## Saccharomyces cerevisiae PEA2 – Protein PEA2

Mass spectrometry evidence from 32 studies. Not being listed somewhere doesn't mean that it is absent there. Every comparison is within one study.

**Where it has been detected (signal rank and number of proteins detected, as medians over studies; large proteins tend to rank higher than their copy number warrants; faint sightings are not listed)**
  cultured cells | #2100 of 3800 (27 studies, middle half 1900 to 2400)

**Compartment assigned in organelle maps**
  actin-associated | yeast cells
  actin cytoskeleton | yeast cells

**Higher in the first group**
  Saccharomyces cerevisiae cells; 2 h recovery vs YPE growth, wild type: 1.5-fold (n=3)
  diploid SK1 budding yeast cells; 10 h vs 0 h in sporulation medium: 1.8-fold (n=3)

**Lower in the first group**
  chromatin fraction of alpha-factor G1-arrested Saccharomyces cerevisiae cells; Zeocin vs untreated, in wild-type cells: 1.6-fold (n=3)
  whole-cell homogenate of Saccharomyces cerevisiae (strain SSY122) cells grown in SCD medium; 2 ug/ml tunicamycin (3 h) vs untreated: 1.6-fold (n=3)

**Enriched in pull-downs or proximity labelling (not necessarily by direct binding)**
  anti-HA immunoprecipitates from isolated mitochondria of Saccharomyces cerevisiae; Aim11-HA pull-down vs empty vector: quantified only in Aim11-HA (n=2)

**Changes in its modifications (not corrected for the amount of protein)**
  S226 phosphorylation (P40091): Saccharomyces cerevisiae cells grown in SD medium; 8 days of starvation vs exponential growth, both untreated: 1.9-fold lower (n=3)
  S230 phosphorylation (P40091): Saccharomyces cerevisiae cells grown in synthetic dextrose complete medium; rapamycin for 1 h vs untreated, in npr1 deletion cells: 2.9-fold lower (n=3)
  S230 phosphorylation (P40091): Saccharomyces cerevisiae cells grown in SD medium; 8 days of starvation vs exponential growth, both untreated: 4.9-fold lower (n=3)
  S230 phosphorylation (P40091): Saccharomyces cerevisiae wild-type cells grown in synthetic dextrose complete medium; nitrogen starvation vs exponential growth, wild type: 3-fold lower (n=6)
  S230 phosphorylation (P40091): Saccharomyces cerevisiae BY4741 cells; starvation vs exponential growth: 2.3-fold lower (n=2)
  S351 phosphorylation (P40091): Saccharomyces cerevisiae BY4741 cells; starvation vs exponential growth: quantified only in Exponential (n=2)
  T150 phosphorylation (P40091): Saccharomyces cerevisiae wild-type cells grown in synthetic dextrose complete medium; nitrogen starvation vs exponential growth, wild type: 1.9-fold lower (n=6)